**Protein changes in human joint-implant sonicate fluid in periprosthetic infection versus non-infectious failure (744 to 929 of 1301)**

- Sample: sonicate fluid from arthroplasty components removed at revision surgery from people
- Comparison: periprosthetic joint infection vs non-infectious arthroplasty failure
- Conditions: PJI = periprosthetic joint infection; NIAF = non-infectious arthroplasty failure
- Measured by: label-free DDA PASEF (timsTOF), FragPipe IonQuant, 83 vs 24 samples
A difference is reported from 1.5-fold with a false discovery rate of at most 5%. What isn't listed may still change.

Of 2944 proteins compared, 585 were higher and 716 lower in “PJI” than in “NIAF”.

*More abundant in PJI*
- UCHL3 | 2x, 56/65 agree
- ALDH3B1 | 2x, 63/73 agree
- CTPS1 | 2x, 58/68 agree
- RRAGA | 2x, 54/65 agree
- NIT2 | 2x, 62/74 agree
- HABP2 | 2x, 68/83 agree
- NAT1 | 2x, 39/43 agree
- TRAPPC6B | 2x, 37/42 agree
- USP7 | 2x, 64/77 agree
- GMPR2 | 2x, 35/41 agree
- NIBAN1 | 2x, 63/79 agree
- ACLY | 2x, 80/83 agree
- GGH | 2x, 61/74 agree
- TRAPPC5 | 2x, 54/62 agree
- RUVBL2 | 2x, 72/82 agree
- UBLCP1 | 2x, 28/39 agree
- RAP1B | 2x, 80/83 agree
- GMPPB | 1.9x, 53/72 agree
- ORM1 | 1.9x, 73/83 agree
- PPCS | 1.9x, 56/76 agree
- SRI | 1.9x, 78/83 agree
- FERMT3 | 1.9x, 78/83 agree
- PFAS | 1.9x, 38/45 agree
- PPP2CA | 1.9x, 71/81 agree
- ERH | 1.9x, 56/71 agree
- RPA3 | 1.9x, 61/70 agree
- PLAUR | 1.9x, 39/49 agree
- MEMO1 | 1.9x, 42/59 agree
- RTN3 | 1.9x, 77/83 agree
- GAPVD1 | 1.9x, 54/71 agree
- EIF2AK2 | 1.9x, 52/68 agree
- NSF | 1.9x, 75/83 agree
- FARSB | 1.9x, 57/67 agree
- CSE1L | 1.9x, 65/81 agree
- SYNE1 | 1.9x, 51/61 agree
- GSTP1 | 1.9x, 80/83 agree
- VIPAS39 | 1.9x, 43/48 agree
- CDC42 | 1.9x, 77/83 agree
- PRPS1 | 1.9x, 73/83 agree
- FCGR3A | 1.9x, 41/49 agree
- HP1BP3 | 1.9x, 71/82 agree
- SLC2A1 | 1.9x, 68/83 agree
- RAB8A | 1.9x, 74/83 agree
- CFL1 | 1.9x, 78/83 agree
- EEFSEC | 1.9x, 33/41 agree
- SLC4A1 | 1.9x, 69/83 agree
- GNAI3 | 1.9x, 80/83 agree
- SAR1A | 1.9x, 70/82 agree
- ANK1 | 1.9x, 63/83 agree
- STK10 | 1.9x, 72/82 agree
- IGLV3-21 | 1.9x, 73/83 agree
- PACS1 | 1.9x, 36/42 agree
- STAG2 | 1.9x, 67/73 agree
- KEL | 1.9x, 57/75 agree
- ISG15 | 1.9x, 45/61 agree
- GC | 1.9x, 77/83 agree
- APMAP | 1.9x, 76/83 agree
- RUVBL1 | 1.9x, 68/82 agree
- CD63 | 1.9x, 55/73 agree
- CCT7 | 1.9x, 81/83 agree
- H4C1 | 1.8x, 76/83 agree
- PLEK | 1.8x, 77/83 agree
- MCU | 1.8x, 53/75 agree
- ACTR2 | 1.8x, 78/83 agree
- ALDH16A1 | 1.8x, 62/79 agree
- FYB1 | 1.8x, 51/54 agree
- MAGOHB | 1.8x, 59/73 agree
- XPNPEP1 | 1.8x, 62/75 agree
- HSPA1A | 1.8x, 81/83 agree
- OTULINL | 1.8x, 45/48 agree
- RAB35 | 1.8x, 60/77 agree
- CZIB | 1.8x, 44/56 agree
- DNAJB1 | 1.8x, 70/77 agree
- GATD1 | 1.8x, 46/53 agree
- ARPC2 | 1.8x, 74/83 agree
- VPS4A | 1.8x, 42/50 agree
- HMBS | 1.8x, 58/76 agree
- RHCE | 1.8x, 73/82 agree
- PPP5C | 1.8x, 50/61 agree
- NHERF1 | 1.8x, 57/66 agree
- PPP1CB | 1.8x, 67/79 agree
- TANGO2 | 1.8x, 69/73 agree
- DNAJC9 | 1.8x, 51/62 agree
- OLA1 | 1.8x, 80/83 agree
- OSTF1 | 1.8x, 71/83 agree
- HBD | 1.8x, 70/83 agree
- APRT | 1.8x, 76/83 agree
- RAP1A | 1.8x, 64/75 agree
- DDX39B | 1.8x, 71/83 agree
- UBA5 | 1.8x, 45/52 agree
- PSMC6 | 1.8x, 67/83 agree
- EEF1E1 | 1.8x, 24/28 agree
- COMMD1 | 1.8x, 59/65 agree

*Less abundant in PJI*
- SPON1 | 2.1x, 52/58 agree
- PTGR2 | 2.1x, 23/25 agree
- CD36 | 2.1x, 50/67 agree
- SGPL1 | 2.1x, 49/59 agree
- HSPE1 | 2.1x, 74/81 agree
- NCL | 2.1x, 76/83 agree
- RPS29 | 2.1x, 67/78 agree
- TRIM47 | 2.1x, 7/7 agree
- ACADVL | 2.1x, 75/81 agree
- NDRG1 | 2.1x, 76/81 agree
- MACROH2A2 | 2.1x, 20/24 agree
- RPL32 | 2.1x, 68/74 agree
- M6PR | 2.1x, 47/57 agree
- RPN2 | 2.1x, 73/83 agree
- GLG1 | 2.1x, 44/57 agree
- HCLS1 | 2.1x, 56/72 agree
- G3BP1 | 2.1x, 59/63 agree
- TIMP2 | 2.1x, 68/71 agree
- RPL38 | 2.1x, 76/82 agree
- HADHB | 2.1x, 74/83 agree
- SUCLG1 | 2.1x, 65/76 agree
- MLEC | 2.1x, 67/78 agree
- SF3A1 | 2.1x, 39/47 agree
- DLAT | 2.1x, 36/43 agree
- NOP56 | 2.1x, 63/73 agree
- GSDME | 2.1x, 12/15 agree
- RCN3 | 2.1x, 29/41 agree
- HSPD1 | 2.1x, 75/83 agree
- NPTN | 2.1x, 20/27 agree
- ATP6V0D1 | 2.1x, 49/65 agree
- PLOD2 | 2x, 46/58 agree
- ACADS | 2x, 35/37 agree
- CS | 2x, 80/83 agree
- VDAC2 | 2x, 79/83 agree
- EPB41L3 | 2x, 57/64 agree
- ALDH4A1 | 2x, 62/76 agree
- LRRC47 | 2x, 39/44 agree
- TRIM28 | 2x, 59/70 agree
- DBI | 2x, 42/54 agree
- C1QBP | 2x, 63/73 agree
- CD68 | 2x, 40/45 agree
- ILVBL | 2x, 47/55 agree
- PRXL2A | 2x, 28/39 agree
- PLBD2 | 2x, 19/20 agree
- NDUFA2 | 2x, 24/29 agree
- COL1A2 | 2x, 59/83 agree
- BCLAF1 | 2x, 18/18 agree
- MAN2B1 | 2x, 29/34 agree
- HACD3 | 2x, 48/62 agree
- SCARB2 | 2x, 36/43 agree
- SSR1 | 2x, 74/81 agree
- TMEM109 | 2x, 49/53 agree
- KIF13B | 2x, 13/18 agree
- RPLP0 | 2x, 76/83 agree
- RPL27 | 2x, 73/83 agree
- KGD4 | 2x, 22/26 agree
- BTF3L4 | 2x, 23/27 agree
- STX7 | 2x, 70/81 agree
- ACIN1 | 2x, 52/59 agree
- RBM3 | 2x, 43/46 agree
- ATP1B3 | 2x, 75/78 agree
- ACP5 | 2x, 38/51 agree
- SYNJ2BP | 2x, 14/14 agree
- HM13 | 2x, 59/73 agree
- RPS7 | 2x, 77/82 agree
- RPL29 | 2x, 52/56 agree
- HADHA | 2x, 80/83 agree
- GCN1 | 2x, 51/65 agree
- IFI30 | 2x, 46/65 agree
- PLTP | 2x, 66/83 agree
- CHIT1 | 2x, 61/77 agree
- THBS3 | 2x, 24/29 agree
- ATP1A1 | 2x, 73/82 agree
- LSP1 | 2x, 68/82 agree
- FUBP3 | 2x, 15/17 agree
- ACTA2 | 2x, 32/37 agree
- MATR3 | 2x, 65/76 agree
- ARL6IP5 | 2x, 72/80 agree
- DAB2 | 1.9x, 63/66 agree
- SNX6 | 1.9x, 67/76 agree
- CALM1 | 1.9x, 68/83 agree
- CRYZ | 1.9x, 29/37 agree
- GFM1 | 1.9x, 15/17 agree
- HNRNPDL | 1.9x, 38/44 agree
- ASAH1 | 1.9x, 64/76 agree
- PAPSS1 | 1.9x, 29/37 agree
- NIPSNAP3A | 1.9x, 55/72 agree
- SLC25A19 | 1.9x, 9/11 agree
- CORO1B | 1.9x, 75/81 agree
- SLC25A1 | 1.9x, 35/47 agree
- COX4I1 | 1.9x, 71/82 agree
- PPA2 | 1.9x, 68/72 agree
- RPL15 | 1.9x, 79/83 agree